Anion exchange protein (SLC4A7), Canis lupus

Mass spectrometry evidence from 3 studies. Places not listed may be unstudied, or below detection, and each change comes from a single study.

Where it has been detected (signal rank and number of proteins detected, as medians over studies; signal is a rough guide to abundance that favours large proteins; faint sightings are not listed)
- endothelial colony-forming cells; no. 4500 of 7200 (1 study)

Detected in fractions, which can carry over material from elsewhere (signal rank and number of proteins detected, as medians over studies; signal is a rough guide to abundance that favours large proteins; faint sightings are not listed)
- jejunum, mucus; no. 990 of 3500 (1 study)
- duodenum, mucus; no. 1000 of 3300 (1 study)

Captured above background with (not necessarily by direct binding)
- Pals1-APEX2-EGFP with H2O2 (0 min) vs no-peroxide control, in streptavidin pull-downs of APEX2 proximity-labelled proteins from MDCK-II cells: quantified only in Pals1 0 min (n=3)